**Stool lipids of Bangladeshi infants at 6 months compared with birth (C8 reversed-phase LC-MS)**

Stool from infants in a community cohort in peri-urban Dhaka was compared between the first days of life, when it is mostly meconium, and 6 months of age, when breast milk is being joined by complementary foods. Lipids were measured by C8 reversed-phase LC-MS in positive ion mode.

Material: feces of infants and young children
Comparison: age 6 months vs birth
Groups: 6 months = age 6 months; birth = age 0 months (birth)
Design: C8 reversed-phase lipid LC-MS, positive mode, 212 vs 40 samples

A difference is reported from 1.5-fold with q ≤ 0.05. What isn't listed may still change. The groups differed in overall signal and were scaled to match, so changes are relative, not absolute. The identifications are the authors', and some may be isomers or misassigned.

Of 171 compounds compared, 9 were higher and 1 lower in “6 months” than in “birth”.

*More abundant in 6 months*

| molecule | factor | consistent replicates |
| --- | --- | --- |
| N-Linoleoyl ethanolamine | 89-fold | 203/212 |
| LPC 20:1 | 5.9-fold | 189/211 |
| DG 36:2 | 5.3-fold | 207/211 |
| DG 36:3 | 5.3-fold | 192/211 |
| CE 18:3 | 4.9-fold | 196/211 |
| DG 34:1 | 4.7-fold | 208/211 |
| DG 34:2 | 4.6-fold | 193/211 |
| DG 36:1 | 3.7-fold | 202/211 |
| LPE 18:0 | 3.5-fold | 196/211 |

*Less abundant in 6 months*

| compound | factor | consistent replicates |
| --- | --- | --- |
| PC 32:0 | 6-fold | 203/212 |

N-linoleoyl ethanolamine, a fatty acid ethanolamide, is strongly higher at 6 months. Diacylglycerols with 34 to 36 carbons and CE 18:3 are also higher. PC 32:0 is lower.